RHTO_06042 – Formate dehydrogenase, Rhodotorula toruloides [M7XUW4]

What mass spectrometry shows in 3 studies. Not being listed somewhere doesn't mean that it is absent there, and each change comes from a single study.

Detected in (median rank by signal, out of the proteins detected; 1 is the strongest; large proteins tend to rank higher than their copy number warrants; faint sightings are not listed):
* cultured cells	rank 1400 of 2800 (3 studies, 210 to 1500)

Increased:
* xylose vs glucose as sole carbon source, in Rhodotorula toruloides CBS 14 cells grown in batch bioreactor cultures under nitrogen limitation: 36× (n=3)
* xylose vs glucose as carbon source, exponential phase, in Rhodotorula toruloides CCT 7815 cells grown in batch bioreactors in chemically defined mineral medium: 33× (n=2)

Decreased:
* adapted strain with 20 mmol/L H2O2 (171 h) vs parental strain without H2O2 (168 h), both in late stationary phase, in Rhodotorula toruloides cells grown on xylose in batch bioreactors: 1.6× (n=3)